== VPS3 (Vacuolar sorting protein 3), Arabidopsis thaliana ==

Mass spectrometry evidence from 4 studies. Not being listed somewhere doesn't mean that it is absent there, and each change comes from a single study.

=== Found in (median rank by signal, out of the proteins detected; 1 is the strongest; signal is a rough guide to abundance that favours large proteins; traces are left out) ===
seed  no. 5000 of 7800 (1 study)

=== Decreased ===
roots of 11-day-old Arabidopsis thaliana seedlings; 10 mM KNO3 vs 1 mM KNO3, in anac mutant: 100x (n=3)
seeds of Arabidopsis thaliana accession Cvi-0; imbibed (48 h) vs after-ripened seeds, monosomal fraction: 6.9x (n=3)
Arabidopsis thaliana plants; nitrogen starvation vs control with nitrogen, in atg5 knockout: 23x (n=4)